# Bos taurus PTPN6, Tyrosine-protein phosphatase non-receptor type [A0A3Q1M739]

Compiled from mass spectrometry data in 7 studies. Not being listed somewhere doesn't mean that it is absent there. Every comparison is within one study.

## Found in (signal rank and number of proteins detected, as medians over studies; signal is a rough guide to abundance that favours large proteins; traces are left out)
- yogurt (microbial community with Bos taurus) — no. 48 of 580 (1 study)
- submandibular gland — no. 350 of 3100 (1 study)
- milk somatic cells — no. 310 of 1500 (1 study)
- testis — no. 1700 of 4400 (1 study)
- anterior pituitary — no. 1700 of 3800 (1 study)
- kidney — no. 2100 of 5200 (1 study)
- arcuate nucleus — no. 2300 of 4300 (1 study)